**Water stress and hypersensitive response domain-containing protein (PA0127), Pseudomonas aeruginosa**

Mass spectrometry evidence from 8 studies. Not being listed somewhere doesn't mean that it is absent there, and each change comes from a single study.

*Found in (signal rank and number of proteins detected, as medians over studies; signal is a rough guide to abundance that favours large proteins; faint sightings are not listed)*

- cultured cells (Pseudomonas aeruginosa with Pseudomonas phage WCHPA-P1) [rank 1400 of 3400 (1 study)]
- cultured cells [rank 1400 of 3500 (6 studies, 1100 to 2200)]
- cultured cells (Pseudomonas aeruginosa with Pseudomonas phage phiKZ) [rank 2300 of 3300 (1 study)]

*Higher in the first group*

- carbenicillin (4 h) vs untreated 4 h control [Pseudomonas aeruginosa clinical isolate LESB58 grown in cation-adjusted Mueller-Hinton broth]: 2x (n=4)